# Trypanosoma cruzi phosphoenolpyruvate mutase (PEPM) [Q8T8D9]

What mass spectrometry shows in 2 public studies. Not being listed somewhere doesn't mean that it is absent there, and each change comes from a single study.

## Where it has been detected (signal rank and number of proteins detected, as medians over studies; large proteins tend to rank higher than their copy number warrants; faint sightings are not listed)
* cultured cells (Trypanosoma cruzi with Rattus norvegicus): rank 680 of 3100 (1 study)
* cultured cells: rank 860 of 2600 (2 studies, 640 to 1100)
* cultured cells: rank 1200 of 1900 (1 study)

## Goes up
* Trypanosoma cruzi Sylvio X10 amastigotes purified from infected H9-C2 cardiomyocyte cultures vs Trypanosoma cruzi Sylvio X10 epimastigotes from axenic culture | amastigotes vs epimastigotes | 1.7× (n=4)
* Trypanosoma cruzi Sylvio X10 cell culture-derived trypomastigotes from infected H9-C2 cardiomyocyte cultures vs Trypanosoma cruzi Sylvio X10 epimastigotes from axenic culture | cell-derived trypomastigotes vs epimastigotes | 1.5× (n=4)